**proC, Pyrroline-5-carboxylate reductase in Clostridioides difficile**

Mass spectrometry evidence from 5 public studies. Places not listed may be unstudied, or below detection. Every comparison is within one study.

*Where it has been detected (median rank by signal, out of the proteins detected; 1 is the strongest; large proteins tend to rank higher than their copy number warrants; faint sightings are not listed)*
* cultured cells: #410 of 1600 (3 studies, 290 to 1000)
* cultured cells (Clostridioides difficile with Agathobacter rectalis): #670 of 1700 (1 study)
* spores: #650 of 1100 (1 study)

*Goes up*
* co-culture with Agathobacter rectalis vs mono-culture [Clostridioides difficile 630 grown anaerobically in mGAM medium]: 1.8-fold (n=4)

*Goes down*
* spores vs vegetative cells [spores of Clostridioides difficile 630 vs vegetative cells of Clostridioides difficile 630 grown in culture]: 5.1-fold (n=3)